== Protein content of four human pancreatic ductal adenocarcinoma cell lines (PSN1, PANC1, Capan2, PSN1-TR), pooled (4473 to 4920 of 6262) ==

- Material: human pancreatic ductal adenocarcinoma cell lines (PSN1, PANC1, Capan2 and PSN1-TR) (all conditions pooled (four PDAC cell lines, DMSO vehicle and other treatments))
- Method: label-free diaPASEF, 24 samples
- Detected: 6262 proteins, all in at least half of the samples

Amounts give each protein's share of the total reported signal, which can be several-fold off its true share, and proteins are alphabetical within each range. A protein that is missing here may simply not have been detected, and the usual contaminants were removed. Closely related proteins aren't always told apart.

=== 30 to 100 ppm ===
gene name	protein id	name
A1CF	Q9NQ94	APOBEC1 complementation factor
AFAP1	Q8N556	Actin filament-associated protein 1
ANKRD50	Q9ULJ7	Ankyrin repeat domain-containing protein 50
AP1B1	Q10567	AP-1 complex subunit beta-1
ARAF	P10398	Serine/threonine-protein kinase A-Raf
ATF7	P17544	Cyclic AMP-dependent transcription factor ATF-7
ATP6AP1	Q15904	V-type proton ATPase subunit S1
BECN1	Q14457	Beclin-1
BLM	P54132	RecQ-like DNA helicase BLM
C3orf38	Q5JPI3	Uncharacterized protein C3orf38
CARD19	Q96LW7	Caspase recruitment domain-containing protein 19
CARS2	Q9HA77	Probable cysteine--tRNA ligase, mitochondrial
CASP3	P42574	Caspase-3
CAV2	P51636	Caveolin-2
CCDC43	Q96MW1	Coiled-coil domain-containing protein 43
CCNH	P51946	Cyclin-H
CD109	Q6YHK3	CD109 antigen
CDCA8	Q53HL2	Borealin
CDKN2A	Q8N726	Tumor suppressor ARF
CHEK1	O14757	Serine/threonine-protein kinase Chk1
COX15	Q7KZN9	Heme A synthase COX15
CPS1	P31327	Carbamoyl-phosphate synthase [ammonia], mitochondrial
CRMP1	Q14194	Dihydropyrimidinase-related protein 1
DHX33	Q9H6R0	ATP-dependent RNA helicase DHX33
DNM3	Q9UQ16	Dynamin-3
DSN1	Q9H410	Kinetochore-associated protein DSN1 homolog
DYNC2H1	Q8NCM8	Cytoplasmic dynein 2 heavy chain 1
EIF2B5	Q13144	Translation initiation factor eIF2B subunit epsilon
EMC3	Q9P0I2	ER membrane protein complex subunit 3
EML3	Q32P44	Echinoderm microtubule-associated protein-like 3
EMSY	Q7Z589	BRCA2-interacting transcriptional repressor EMSY
FAM32A	Q9Y421	Protein FAM32A
FBXO11	Q86XK2	F-box only protein 11
FHL3	Q13643	Four and a half LIM domains protein 3
FIGNL1	Q6PIW4	Fidgetin-like protein 1
GMEB2	Q9UKD1	Glucocorticoid modulatory element-binding protein 2
GOSR1	O95249	Golgi SNAP receptor complex member 1
GPR107	Q5VW38	Protein GPR107
GPX4	P36969	Phospholipid hydroperoxide glutathione peroxidase GPX4
GRB10	Q13322	Growth factor receptor-bound protein 10
GRK5	P34947	G protein-coupled receptor kinase 5
GTF2B	Q00403	Transcription initiation factor IIB
HERC2	O95714	E3 ubiquitin-protein ligase HERC2
INTS6	Q9UL03	Integrator complex subunit 6
IQGAP2	Q13576	Ras GTPase-activating-like protein IQGAP2
KCTD10	Q9H3F6	BTB/POZ domain-containing adapter for CUL3-mediated RhoA degradation protein 3
KHNYN	O15037	Protein KHNYN
LAMB2	P55268	Laminin subunit beta-2
LMCD1	Q9NZU5	LIM and cysteine-rich domains protein 1
MAP3K4	Q9Y6R4	Mitogen-activated protein kinase kinase kinase 4
MBLAC2	Q68D91	Acyl-coenzyme A thioesterase MBLAC2
MBTPS2	O43462	Membrane-bound transcription factor site-2 protease
MED1	Q15648	Mediator of RNA polymerase II transcription subunit 1
MICU1	Q9BPX6	Calcium uptake protein 1, mitochondrial
MIDEAS	Q6PJG2	Mitotic deacetylase-associated SANT domain protein
MLYCD	O95822	Malonyl-CoA decarboxylase, mitochondrial
MOB3A	Q96BX8	MOB kinase activator 3A
MORC3	Q14149	MORC family CW-type zinc finger protein 3
MRPL47	Q9HD33	Large ribosomal subunit protein uL29m
MRPS21	P82921	Small ribosomal subunit protein bS21m
MTERF3	Q96E29	Transcription termination factor 3, mitochondrial
NKAP	Q8N5F7	NF-kappa-B-activating protein
NSL1	Q96IY1	Kinetochore-associated protein NSL1 homolog
NSMCE2	Q96MF7	E3 SUMO-protein ligase NSE2
PCGF6	Q9BYE7	Polycomb group RING finger protein 6
PHKA2	P46019	Phosphorylase b kinase regulatory subunit alpha, liver isoform
PLEKHM2	Q8IWE5	Pleckstrin homology domain-containing family M member 2
POLR1H	Q9P1U0	DNA-directed RNA polymerase I subunit RPA12
POLR3D	P05423	DNA-directed RNA polymerase III subunit RPC4
POP5	Q969H6	Ribonuclease P/MRP protein subunit POP5
POT1	Q9NUX5	Protection of telomeres protein 1
POU2F1	P14859	POU domain, class 2, transcription factor 1
PRKCD	Q05655	Protein kinase C delta type
PTS	Q03393	6-pyruvoyl tetrahydrobiopterin synthase
RAB43	Q86YS6	Ras-related protein Rab-43
RAB5B	P61020	Ras-related protein Rab-5B
RBM33	Q96EV2	RNA-binding protein 33
REPIN1	Q9BWE0	DNA-binding protein REPIN1
RXRA	P19793	Retinoic acid receptor RXR-alpha
SAAL1	Q96ER3	Protein SAAL1
SH3BP1	Q9Y3L3	SH3 domain-binding protein 1
SLC12A6	Q9UHW9	Solute carrier family 12 member 6
SORT1	Q99523	Sortilin
TAF1	P21675	Transcription initiation factor TFIID subunit 1
TCHH	Q07283	Trichohyalin
TMEM161A	Q9NX61	Transmembrane protein 161A
TMEM63B	Q5T3F8	Mechanosensitive cation channel TMEM63B
TNFRSF10B	O14763	Tumor necrosis factor receptor superfamily member 10B
TOM1L1	O75674	TOM1-like protein 1
TRIM65	Q6PJ69	E3 ubiquitin-protein ligase TRIM65
TSEN2	Q8NCE0	tRNA-splicing endonuclease subunit Sen2
TTI1	O43156	TELO2-interacting protein 1 homolog
TTI2	Q6NXR4	TELO2-interacting protein 2
TYK2	P29597	Non-receptor tyrosine-protein kinase TYK2
USP36	Q9P275	Ubiquitin carboxyl-terminal hydrolase 36
VPS13D	Q5THJ4	Intermembrane lipid transfer protein VPS13D
VPS41	P49754	Vacuolar protein sorting-associated protein 41 homolog
VRK2	Q86Y07	Serine/threonine-protein kinase VRK2
ZFC3H1	O60293	Zinc finger C3H1 domain-containing protein
ZNF106	Q9H2Y7	Zinc finger protein 106
ZNF24	P17028	Zinc finger protein 24
ZNF346	Q9UL40	Zinc finger protein 346
ZNF579	Q8NAF0	Zinc finger protein 579

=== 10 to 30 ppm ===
gene	accession	description
AACS	Q86V21	Acetoacetyl-CoA synthetase
AAMDC	Q9H7C9	Mth938 domain-containing protein
ABL1	P00519	Tyrosine-protein kinase ABL1
ABL2	P42684	Tyrosine-protein kinase ABL2
AFTPH	Q6ULP2	Aftiphilin
AGPAT5	Q9NUQ2	1-acyl-sn-glycerol-3-phosphate acyltransferase epsilon
AKAP10	O43572	A-kinase anchor protein 10, mitochondrial
ALS2	Q96Q42	Alsin
ANAPC11	Q9NYG5	Anaphase-promoting complex subunit 11
ANKRD17	O75179	Ankyrin repeat domain-containing protein 17
ANKRD44	Q8N8A2	Serine/threonine-protein phosphatase 6 regulatory ankyrin repeat subunit B
ANKS1A	Q92625	Ankyrin repeat and SAM domain-containing protein 1A
ANKZF1	Q9H8Y5	tRNA endonuclease ANKZF1
ANTXR2	P58335	Anthrax toxin receptor 2
AP4B1	Q9Y6B7	AP-4 complex subunit beta-1
ARHGEF10	O15013	Rho guanine nucleotide exchange factor 10
ARPIN	Q7Z6K5	Arpin
ASDURF	L0R819	ASNSD1 upstream open reading frame protein
ASF1B	Q9NVP2	Histone chaperone ASF1B
ATF6B	Q99941	Cyclic AMP-dependent transcription factor ATF-6 beta
BAG1	Q99933	BAG family molecular chaperone regulator 1
BCORL1	Q5H9F3	BCL-6 corepressor-like protein 1
BLOC1S4	Q9NUP1	Biogenesis of lysosome-related organelles complex 1 subunit 4
BLTP2	Q14667	Bridge-like lipid transfer protein family member 2
BMP5	P22003	Bone morphogenetic protein 5
BORCS7	Q96B45	BLOC-1-related complex subunit 7
BST2	Q10589	Bone marrow stromal antigen 2
BUD23	O43709	18S rRNA (guanine-N(7))-methyltransferase
C19orf53	Q9UNZ5	Leydig cell tumor 10 kDa protein homolog
C1orf122	Q6ZSJ8	Uncharacterized protein C1orf122
C1orf174	Q8IYL3	UPF0688 protein C1orf174
CACUL1	Q86Y37	CDK2-associated and cullin domain-containing protein 1
CAPN15	O75808	Calpain-15
CARD10	Q9BWT7	Caspase recruitment domain-containing protein 10
CARMIL1	Q5VZK9	F-actin-uncapping protein LRRC16A
CASP6	P55212	Caspase-6
CBLL1	Q75N03	E3 ubiquitin-protein ligase Hakai
CBX4	O00257	E3 SUMO-protein ligase CBX4
CCDC85C	A6NKD9	Coiled-coil domain-containing protein 85C
CCNL1	Q9UK58	Cyclin-L1
CCNL2	Q96S94	Cyclin-L2
CCT6B	Q92526	T-complex protein 1 subunit zeta-2
CD276	Q5ZPR3	CD276 antigen
CD81	P60033	CD81 antigen
CD99	P14209	CD99 antigen
CDK12	Q9NYV4	Cyclin-dependent kinase 12
CDKAL1	Q5VV42	Threonylcarbamoyladenosine tRNA methylthiotransferase
CDKN2AIP	Q9NXV6	CDKN2A-interacting protein
CEP152	O94986	Centrosomal protein of 152 kDa
CFAP36	Q96G28	Cilia- and flagella-associated protein 36
CFAP410	O43822	Cilia- and flagella-associated protein 410
CHAMP1	Q96JM3	Chromosome alignment-maintaining phosphoprotein 1
CHCHD5	Q9BSY4	Coiled-coil-helix-coiled-coil-helix domain-containing protein 5
CIAO2B	Q9Y3D0	Cytosolic iron-sulfur assembly component 2B
CIAO3	Q9H6Q4	Cytosolic iron-sulfur assembly component 3
CLCN7	P51798	H(+)/Cl(-) exchange transporter 7
CLPTM1	O96005	Putative lipid scramblase CLPTM1
CMTR2	Q8IYT2	Cap-specific mRNA (nucleoside-2'-O-)-methyltransferase 2
CNNM2	Q9H8M5	Metal transporter CNNM2
COG2	Q14746	Conserved oligomeric Golgi complex subunit 2
COG7	P83436	Conserved oligomeric Golgi complex subunit 7
COG8	Q96MW5	Conserved oligomeric Golgi complex subunit 8
COIL	P38432	Coilin
COQ6	Q9Y2Z9	Ubiquinone biosynthesis monooxygenase COQ6, mitochondrial
CRTC2	Q53ET0	CREB-regulated transcription coactivator 2
DAG1	Q14118	Dystroglycan 1
DAGLB	Q8NCG7	Diacylglycerol lipase-beta
DCAKD	Q8WVC6	Dephospho-CoA kinase domain-containing protein
DCTN4	Q9UJW0	Dynactin subunit 4
DDX43	Q9NXZ2	Probable ATP-dependent RNA helicase DDX43
DHX34	Q14147	Probable ATP-dependent RNA helicase DHX34
DLGAP5	Q15398	Disks large-associated protein 5
DMXL2	Q8TDJ6	DmX-like protein 2
DNAJC17	Q9NVM6	DnaJ homolog subfamily C member 17
DOCK9	Q9BZ29	Dedicator of cytokinesis protein 9
DSG2	Q14126	Desmoglein-2
EAPP	Q56P03	E2F-associated phosphoprotein
EBP	Q15125	3-beta-hydroxysteroid-Delta(8),Delta(7)-isomerase
EIF4E2	O60573	Eukaryotic translation initiation factor 4E type 2
EOGT	Q5NDL2	EGF domain-specific O-linked N-acetylglucosamine transferase
EP400	Q96L91	E1A-binding protein p400
EPHB2	P29323	Ephrin type-B receptor 2
ERCC5	P28715	DNA excision repair protein ERCC-5
ERO1B	Q86YB8	ERO1-like protein beta
ETFDH	Q16134	Electron transfer flavoprotein-ubiquinone oxidoreductase, mitochondrial
ETV6	P41212	Transcription factor ETV6
EVI5	O60447	Ecotropic viral integration site 5 protein homolog
FADS2	O95864	Acyl-CoA 6-desaturase
FAM193A	P78312	Protein FAM193A
FANCI	Q9NVI1	Fanconi anemia group I protein
FBXO2	Q9UK22	F-box only protein 2
FBXW2	Q9UKT8	F-box/WD repeat-containing protein 2
FCF1	Q9Y324	rRNA-processing protein FCF1 homolog
FCHSD1	Q86WN1	F-BAR and double SH3 domains protein 1
FHIP2A	Q5W0V3	FHF complex subunit HOOK interacting protein 2A
FN3K	Q9H479	Fructosamine-3-kinase
FN3KRP	Q9HA64	Ketosamine-3-kinase
FRMD8	Q9BZ67	FERM domain-containing protein 8
GALNT4	Q8N4A0	Polypeptide N-acetylgalactosaminyltransferase 4
GAR1	Q9NY12	H/ACA ribonucleoprotein complex subunit 1
GCA	P28676	Grancalcin
GGA3	Q9NZ52	ADP-ribosylation factor-binding protein GGA3
GGCX	P38435	Vitamin K-dependent gamma-carboxylase
GHDC	Q8N2G8	GH3 domain-containing protein
GINS3	Q9BRX5	DNA replication complex GINS protein PSF3
GLE1	Q53GS7	mRNA export factor GLE1
GLRX5	Q86SX6	Glutaredoxin-related protein 5, mitochondrial
GOLGA8O/GOLGA8N/GOLGA8Q	A6NCC3	Golgin subfamily A member 8O
GOLM2	Q6P4E1	Protein GOLM2
GPATCH4	Q5T3I0	G patch domain-containing protein 4
GPT2	Q8TD30	Alanine aminotransferase 2
GSDMD	P57764	Gasdermin-D
GSK3A	P49840	Glycogen synthase kinase-3 alpha
GTPBP6	O43824	Putative GTP-binding protein 6
HDAC7	Q8WUI4	Histone deacetylase 7
HDHD2	Q9H0R4	Haloacid dehalogenase-like hydrolase domain-containing protein 2
HIF1AN	Q9NWT6	Hypoxia-inducible factor 1-alpha inhibitor
HIRIP3	Q9BW71	HIRA-interacting protein 3
HM13	Q8TCT9	Signal peptide peptidase
HMGN3	Q15651	High mobility group nucleosome-binding domain-containing protein 3
HMGN4	O00479	High mobility group nucleosome-binding domain-containing protein 4
HSD17B8	Q92506	(3R)-3-hydroxyacyl-CoA dehydrogenase
IBTK	Q9P2D0	Inhibitor of Bruton tyrosine kinase
IFIT1	P09914	Antiviral innate immune response effector IFIT1
ING2	Q9H160	Inhibitor of growth protein 2
INO80E	Q8NBZ0	INO80 complex subunit E
INPP1	P49441	Inositol polyphosphate 1-phosphatase
INPP5F	Q9Y2H2	Phosphatidylinositide phosphatase SAC2
IREB2	P48200	Iron-responsive element-binding protein 2
IRGQ	Q8WZA9	Immunity-related GTPase family Q protein
ITGA5	P08648	Integrin alpha-5
ITPR1	Q14643	Inositol 1,4,5-trisphosphate-gated calcium channel ITPR1
JCAD	Q9P266	Junctional cadherin 5-associated protein
KBTBD2	Q8IY47	Kelch repeat and BTB domain-containing protein 2
KDM5C	P41229	Lysine-specific demethylase 5C
KIAA0586	Q9BVV6	Protein TALPID3
KIAA2013	Q8IYS2	Uncharacterized protein KIAA2013
KIF13B	Q9NQT8	Kinesin-like protein KIF13B
KIRREL1	Q96J84	Kin of IRRE-like protein 1
KYAT3	Q6YP21	Kynurenine--oxoglutarate transaminase 3
LIG4	P49917	DNA ligase 4
LPCAT4	Q643R3	Lysophospholipid acyltransferase LPCAT4
LPGAT1	Q92604	Acyl-CoA:lysophosphatidylglycerol acyltransferase 1
LRCH1	Q9Y2L9	Leucine-rich repeat and calponin homology domain-containing protein 1
LSM7	Q9UK45	U6 snRNA-associated Sm-like protein LSm7
LTV1	Q96GA3	Protein LTV1 homolog
LYPLA1	O75608	Acyl-protein thioesterase 1
MADD	Q8WXG6	MAP kinase-activating death domain protein
MAEA	Q7L5Y9	E3 ubiquitin-protein transferase MAEA
MAN2A1	Q16706	Alpha-mannosidase 2
MAP2K4	P45985	Dual specificity mitogen-activated protein kinase kinase 4
MAP4K3	Q8IVH8	Mitogen-activated protein kinase kinase kinase kinase 3
MAP4K4	O95819	Mitogen-activated protein kinase kinase kinase kinase 4
MAP7D3	Q8IWC1	MAP7 domain-containing protein 3
MAPK9	P45984	Mitogen-activated protein kinase 9
MARF1	Q9Y4F3	Meiosis regulator and mRNA stability factor 1
MARK3	P27448	MAP/microtubule affinity-regulating kinase 3
MB	P02144	Myoglobin
MCRIP1	C9JLW8	Mapk-regulated corepressor-interacting protein 1
MED16	Q9Y2X0	Mediator of RNA polymerase II transcription subunit 16
MED19	A0JLT2	Mediator of RNA polymerase II transcription subunit 19
MED6	O75586	Mediator of RNA polymerase II transcription subunit 6
MEF2D	Q14814	Myocyte-specific enhancer factor 2D
METAP1D	Q6UB28	Methionine aminopeptidase 1D, mitochondrial
MFN2	O95140	Mitofusin-2
MICB	Q29980	MHC class I polypeptide-related sequence B
MIER1	Q8N108	Mesoderm induction early response protein 1
MIS18BP1	Q6P0N0	Mis18-binding protein 1
MLLT1	Q03111	Protein ENL
MMAB	Q96EY8	Corrinoid adenosyltransferase MMAB
MMTAG2	Q9BU76	Multiple myeloma tumor-associated protein 2
MRC2	Q9UBG0	C-type mannose receptor 2
MRM2	Q9UI43	rRNA methyltransferase 2, mitochondrial
MRPL10	Q7Z7H8	Large ribosomal subunit protein uL10m
MRPL23	Q16540	Large ribosomal subunit protein uL23m
MRPS11	P82912	Small ribosomal subunit protein uS11m
MRPS17	Q9Y2R5	Small ribosomal subunit protein uS17m
MTIF3	Q9H2K0	Translation initiation factor IF-3, mitochondrial
MTMR14	Q8NCE2	Phosphatidylinositol-3,5-bisphosphate 3-phosphatase MTMR14
N4BP2	Q86UW6	NEDD4-binding protein 2
NAA16	Q6N069	N-alpha-acetyltransferase 16, NatA auxiliary subunit
NAT14	Q8WUY8	Probable N-acetyltransferase 14
NAV1	Q8NEY1	Neuron navigator 1
NCOA3	Q9Y6Q9	Nuclear receptor coactivator 3
NDUFB1	O75438	NADH dehydrogenase [ubiquinone] 1 beta subcomplex subunit 1
NELFCD	Q8IXH7	Negative elongation factor C/D
NFATC2IP	Q8NCF5	NFATC2-interacting protein
NFX1	Q12986	Transcriptional repressor NF-X1
NIPSNAP1	Q9BPW8	Protein NipSnap homolog 1
NKIRAS2	Q9NYR9	NF-kappa-B inhibitor-interacting Ras-like protein 2
NLRX1	Q86UT6	NLR family member X1
NSMCE3	Q96MG7	Non-structural maintenance of chromosomes element 3 homolog
NUDT3	O95989	Diphosphoinositol polyphosphate phosphohydrolase 1
OASL	Q15646	2'-5'-oligoadenylate synthase-like protein
OPHN1	O60890	Oligophrenin-1
OXR1	Q8N573	Oxidation resistance protein 1
P0DOX3	P0DOX3	Immunoglobulin delta heavy chain
P3H2	Q8IVL5	Prolyl 3-hydroxylase 2
PARP2	Q9UGN5	Poly [ADP-ribose] polymerase 2
PCIF1	Q9H4Z3	mRNA (2'-O-methyladenosine-N(6)-)-methyltransferase
PCNX3	Q9H6A9	Pecanex-like protein 3
PDE4DIP	Q5VU43	Myomegalin
PGPEP1	Q9NXJ5	Pyroglutamyl-peptidase 1
PHF12	Q96QT6	PHD finger protein 12
PHKG2	P15735	Phosphorylase b kinase gamma catalytic chain, liver/testis isoform
PHLDB2	Q86SQ0	Pleckstrin homology-like domain family B member 2
PIAS1	O75925	E3 SUMO-protein ligase PIAS1
PIK3CB	P42338	Phosphatidylinositol 4,5-bisphosphate 3-kinase catalytic subunit beta isoform
PIK3R2	O00459	Phosphatidylinositol 3-kinase regulatory subunit beta
PINX1	Q96BK5	PIN2/TERF1-interacting telomerase inhibitor 1
PIP4P2	Q8N4L2	Type 2 phosphatidylinositol 4,5-bisphosphate 4-phosphatase
PLA2G4A	P47712	Cytosolic phospholipase A2
PLBD1	Q6P4A8	Phospholipase B-like 1
POLG2	Q9UHN1	DNA polymerase subunit gamma-2
POLRMT	O00411	DNA-directed RNA polymerase, mitochondrial
PPFIA3	O75145	Liprin-alpha-3
PPIL1	Q9Y3C6	Peptidyl-prolyl cis-trans isomerase-like 1
PPP1R12B	O60237	Protein phosphatase 1 regulatory subunit 12B
PPP1R12C	Q9BZL4	Protein phosphatase 1 regulatory subunit 12C
PRAG1	Q86YV5	Inactive tyrosine-protein kinase PRAG1
PRKAR1B	P31321	cAMP-dependent protein kinase type I-beta regulatory subunit
PRXL2A	Q9BRX8	Peroxiredoxin-like 2A
PRXL2B	Q8TBF2	Prostamide/prostaglandin F synthase
PSMB10	P40306	Proteasome subunit beta type-10
PSME3IP1	Q9GZU8	PSME3-interacting protein
PTAR1	Q7Z6K3	Protein prenyltransferase alpha subunit repeat-containing protein 1
PTCD1	O75127	Pentatricopeptide repeat-containing protein 1, mitochondrial
PTCD2	Q8WV60	Pentatricopeptide repeat-containing protein 2, mitochondrial
PTDSS2	Q9BVG9	Phosphatidylserine synthase 2
PTPN14	Q15678	Tyrosine-protein phosphatase non-receptor type 14
PTPN9	P43378	Tyrosine-protein phosphatase non-receptor type 9
PUS7L	Q9H0K6	Pseudouridylate synthase PUS7L
Q6ZSR9	Q6ZSR9	Uncharacterized protein FLJ45252
RAB27A	P51159	Ras-related protein Rab-27A
RAB35	Q15286	Ras-related protein Rab-35
RAB3D	O95716	Ras-related protein Rab-3D
RAD9A	Q99638	Cell cycle checkpoint control protein RAD9A
RALGAPA1	Q6GYQ0	Ral GTPase-activating protein subunit alpha-1
RAPH1	Q70E73	Ras-associated and pleckstrin homology domains-containing protein 1
RBP1	P09455	Retinol-binding protein 1
RC3H1	Q5TC82	Roquin-1
RFX1	P22670	MHC class II regulatory factor RFX1
RGS20	O76081	Regulator of G-protein signaling 20
RHOF	Q9HBH0	Rho-related GTP-binding protein RhoF
RHPN2	Q8IUC4	Rhophilin-2
RIPOR1	Q6ZS17	Rho family-interacting cell polarization regulator 1
RLF	Q13129	Zinc finger protein Rlf
RMC1	Q96DM3	Regulator of MON1-CCZ1 complex
RNASEH2B	Q5TBB1	Ribonuclease H2 subunit B
RNF31	Q96EP0	E3 ubiquitin-protein ligase RNF31
RP2	O75695	Protein XRP2
RP9	Q8TA86	Retinitis pigmentosa 9 protein
RPUSD3	Q6P087	Mitochondrial mRNA pseudouridine synthase RPUSD3
RRM2B	Q7LG56	Ribonucleoside-diphosphate reductase subunit M2 B
RSBN1	Q5VWQ0	Lysine-specific demethylase 9
SAC3D1	A6NKF1	SAC3 domain-containing protein 1
SACS	Q9NZJ4	Sacsin
SATB2	Q9UPW6	DNA-binding protein SATB2
SCARB1	Q8WTV0	Scavenger receptor class B member 1
SDF2L1	Q9HCN8	Stromal cell-derived factor 2-like protein 1
SEC24D	O94855	Protein transport protein Sec24D
SEMA3C	Q99985	Semaphorin-3C
SEZ6L2	Q6UXD5	Seizure 6-like protein 2
SIRT3	Q9NTG7	NAD-dependent protein deacetylase sirtuin-3, mitochondrial
SIRT6	Q8N6T7	NAD-dependent protein deacylase sirtuin-6
SLC25A32	Q9H2D1	Solute carrier family 25 member 32
SLC4A2	P04920	Anion exchange protein 2
SLC9A6	Q92581	Sodium/hydrogen exchanger 6
SLFN5	Q08AF3	Schlafen family member 5
SMARCA2	P51531	SWI/SNF-related matrix-associated actin-dependent regulator of chromatin subfamily A member 2
SMG5	Q9UPR3	Nonsense-mediated mRNA decay factor SMG5
SMIM12	Q96EX1	Small integral membrane protein 12
SMN1	Q16637	Survival motor neuron protein
SORL1	Q92673	Sortilin-related receptor
SOX9	P48436	Transcription factor SOX-9
SPC25	Q9HBM1	Kinetochore protein Spc25
SPCS3	P61009	Signal peptidase complex subunit 3
SPINDOC	Q9BUA3	Spindlin interactor and repressor of chromatin-binding protein
SPRY4	Q9C004	Protein sprouty homolog 4
SRCAP	Q6ZRS2	Helicase SRCAP
STARD7	Q9NQZ5	StAR-related lipid transfer protein 7, mitochondrial
STK16	O75716	Serine/threonine-protein kinase 16
STK3	Q13188	Serine/threonine-protein kinase 3
STRIP1	Q5VSL9	Striatin-interacting protein 1
SYTL4	Q96C24	Synaptotagmin-like protein 4
TAF5	Q15542	Transcription initiation factor TFIID subunit 5
TAFAZZIN	Q16635	Tafazzin
TAMM41	Q96BW9	Phosphatidate cytidylyltransferase, mitochondrial
TANGO6	Q9C0B7	Transport and Golgi organization protein 6 homolog
TANK	Q92844	TRAF family member-associated NF-kappa-B activator
TAOK2	Q9UL54	Serine/threonine-protein kinase TAO2
TAX1BP1	Q86VP1	Tax1-binding protein 1
TBC1D7	Q9P0N9	TBC1 domain family member 7
TCF12	Q99081	Transcription factor 12
TCF20	Q9UGU0	Transcription factor 20
TDP2	O95551	Tyrosyl-DNA phosphodiesterase 2
TDRD7	Q8NHU6	Tudor domain-containing protein 7
TECPR1	Q7Z6L1	Tectonin beta-propeller repeat-containing protein 1
TIGAR	Q9NQ88	Fructose-2,6-bisphosphatase TIGAR
TIMMDC1	Q9NPL8	Complex I assembly factor TIMMDC1, mitochondrial
TMED8	Q6PL24	Protein TMED8
TMEM126B	Q8IUX1	Complex I assembly factor TMEM126B, mitochondrial
TMEM165	Q9HC07	Putative divalent cation/proton antiporter TMEM165
TMEM33	P57088	Transmembrane protein 33
TNRC18	O15417	Trinucleotide repeat-containing gene 18 protein
TNRC6A	Q8NDV7	Trinucleotide repeat-containing gene 6A protein
TOX4	O94842	TOX high mobility group box family member 4
TPRN	Q4KMQ1	Taperin
TRAF6	Q9Y4K3	TNF receptor-associated factor 6
TRAF7	Q6Q0C0	E3 ubiquitin-protein ligase TRAF7
TRAPPC8	Q9Y2L5	Trafficking protein particle complex subunit 8
TRIM14	Q14142	Tripartite motif-containing protein 14
TRIM26	Q12899	Tripartite motif-containing protein 26
TRIM41	Q8WV44	E3 ubiquitin-protein ligase TRIM41
TRIML2	Q8N7C3	Probable E3 ubiquitin-protein ligase TRIML2
TSPAN6	O43657	Tetraspanin-6
TTF2	Q9UNY4	Transcription termination factor 2
TTL	Q8NG68	Tubulin--tyrosine ligase
TVP23C	Q96ET8	Golgi apparatus membrane protein TVP23 homolog C
UBE2D3/UBE2D2	P61077	Ubiquitin-conjugating enzyme E2 D3
UBE2S	Q16763	Ubiquitin-conjugating enzyme E2 S
UQCC1	Q9NVA1	Ubiquinol-cytochrome c reductase complex assembly factor 1
USE1	Q9NZ43	Vesicle transport protein USE1
USP28	Q96RU2	Ubiquitin carboxyl-terminal hydrolase 28
UXS1	Q8NBZ7	UDP-glucuronic acid decarboxylase 1
VANGL1	Q8TAA9	Vang-like protein 1
VGLL4	Q14135	Transcription cofactor vestigial-like protein 4
VPS13A	Q96RL7	Intermembrane lipid transfer protein VPS13A
VTI1B	Q9UEU0	Vesicle transport through interaction with t-SNAREs homolog 1B
VWA5A	O00534	von Willebrand factor A domain-containing protein 5A
WASF1	Q92558	Actin-binding protein WASF1
WASH3P/WASH2P	C4AMC7	Putative WAS protein family homolog 3
WDR45B	Q5MNZ6	WD repeat domain phosphoinositide-interacting protein 3
WDR59	Q6PJI9	GATOR2 complex protein WDR59
WDR7	Q9Y4E6	WD repeat-containing protein 7
WWC3	Q9ULE0	Protein WWC3
ZCCHC3	Q9NUD5	Zinc finger CCHC domain-containing protein 3
ZDHHC5	Q9C0B5	Palmitoyltransferase ZDHHC5
ZER1	Q7Z7L7	Protein zer-1 homolog
ZNF384	Q8TF68	Zinc finger protein 384
ZNF629	Q9UEG4	Zinc finger protein 629
ZNF787	Q6DD87	Zinc finger protein 787
ZNF830	Q96NB3	Zinc finger protein 830
ZNG1B	Q8IUF1	Zinc-regulated GTPase metalloprotein activator 1B
ZSWIM8	A7E2V4	Zinc finger SWIM domain-containing protein 8